## rps-5, Small ribosomal subunit protein uS7, Caenorhabditis elegans

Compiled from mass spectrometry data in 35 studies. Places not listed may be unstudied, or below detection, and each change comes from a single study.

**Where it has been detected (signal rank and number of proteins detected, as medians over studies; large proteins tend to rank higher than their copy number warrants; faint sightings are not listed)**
- whole worm — #15 of 1400 (1 study)
- adult worm — #28 of 2100 (1 study)
- gravid adult — #44 of 3400 (1 study)
- L4 larva — #82 of 3800 (2 studies, 40 to 120)
- embryo — #71 of 1900 (1 study)
- whole body — #120 of 4900 (10 studies, middle half 63 to 210)
- larva — #99 of 3300 (1 study)
- whole organism — #120 of 4100 (6 studies, 25 to 1600)
- gonad — #110 of 2500 (1 study)
- whole animal — #170 of 4700 (4 studies, 78 to 280)
- dauer larva — #160 of 3100 (1 study)
- intestine — #160 of 2100 (1 study)
- young adult — #220 of 3000 (4 studies, 51 to 840)
- germline — #140 of 720 (1 study)

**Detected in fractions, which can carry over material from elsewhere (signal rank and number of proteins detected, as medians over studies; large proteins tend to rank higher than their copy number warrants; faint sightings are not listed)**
- whole animal, polysomes — #41 of 2900 (1 study)
- L4 larva, mitochondria — #62 of 5900 (1 study)
- whole-animal lysate, insoluble fraction — #57 of 2700 (1 study)
- whole-animal lysate, soluble fraction — #160 of 4000 (1 study)
- whole animal, insoluble fraction — #170 of 3900 (1 study)
- larva, soluble fraction — #200 of 790 (1 study)

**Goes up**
- L3 larvae (exiting dauer) vs dauer larvae — whole daf-2(e1370) mutant Caenorhabditis elegans larvae — 2.1x (n=3)
- vhl-1(ok161) mutant vs wild type — young adult Caenorhabditis elegans worms — 1.6x (n=3)

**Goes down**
- adult day 10 vs adult day 1 — single whole adult Caenorhabditis elegans worms — 2.5x (n=10)
- adult day 5 vs adult day 1 — single whole adult Caenorhabditis elegans worms — 2.6x (n=11)
- day 6 vs day 0, wild type — insoluble protein aggregates from Caenorhabditis elegans — 1.6x (n=3)
- day 5 vs day 1 of adulthood, wild type — whole adult C. elegans worms — 2.3x (n=4)
- day 15 vs day 1 of adulthood, wild type — whole adult C. elegans worms — 3.5x (n=4)
- adult day 12 vs adult day 2, both control RNAi — whole adult Caenorhabditis elegans worms fed E. coli HT115 — 1.7x (n=5)

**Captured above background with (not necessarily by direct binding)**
- SUT-1::GFP pull-down vs control beads, RNase-treated extract — anti-GFP pull-downs from RNase-treated embryo extracts of C. elegans expressing SUT-1::GFP — 9.5x (n=3)